Colonic mucosa metabolites in colonized germ-free mice immediately after acute restraint stress versus naive mice

Germ-free C57BL/6 male mice were raised in isolators until weaning at postnatal day 21. They were then moved to a standard facility and housed on used bedding from conventional mice so that they acquired a gut microbiota. As adults, some were restrained for 15 minutes in a ventilated 50 mL tube and culled immediately, and unstressed colonized mice served as controls. Colonic mucosal scrapings were profiled by untargeted reversed-phase LC-MS in negative ion mode.

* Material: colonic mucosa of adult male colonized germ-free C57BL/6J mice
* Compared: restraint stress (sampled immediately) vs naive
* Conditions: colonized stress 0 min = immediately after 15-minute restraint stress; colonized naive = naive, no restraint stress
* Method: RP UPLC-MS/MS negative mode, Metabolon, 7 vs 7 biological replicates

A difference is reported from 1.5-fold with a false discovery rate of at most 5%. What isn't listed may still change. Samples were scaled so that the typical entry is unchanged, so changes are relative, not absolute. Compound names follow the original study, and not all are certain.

Of 314 compounds tested, 1 was higher and none lower in “colonized stress 0 min” than in “colonized naive”.

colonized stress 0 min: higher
name	fold change	q
Cholic acid sulfate	5.3×	0.02

Cholic acid sulfate, a sulfated form of the primary bile acid cholic acid, rose after stress. Sulfation is a host detoxification step that makes bile acids more water-soluble and promotes their excretion.